**BT_4755 Putative two-component system sensor histidine kinase, putative heat shock protein in Bacteroides thetaiotaomicron [Q89YH7]**

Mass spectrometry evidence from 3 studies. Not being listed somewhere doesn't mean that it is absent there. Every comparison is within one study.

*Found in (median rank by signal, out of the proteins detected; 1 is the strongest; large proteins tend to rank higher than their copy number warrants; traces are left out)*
cultured cells (Bacteroides thetaiotaomicron with Agathobacter rectalis); no. 530 of 2000 (1 study)
cultured cells; no. 550 of 2100 (2 studies, 420 to 680)

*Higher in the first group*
Bacteroides thetaiotaomicron VPI-5482 cultures in minimal medium | egg-white protein vs glucose as sole carbon source | 2.9× (n=3)
Bacteroides thetaiotaomicron VPI-5482 cultures in minimal medium | mucin vs glucose as sole carbon source | 4.1× (n=3)
Bacteroides thetaiotaomicron VPI-5482 cultures in minimal medium | soy protein vs glucose as sole carbon source | 3.5× (n=3)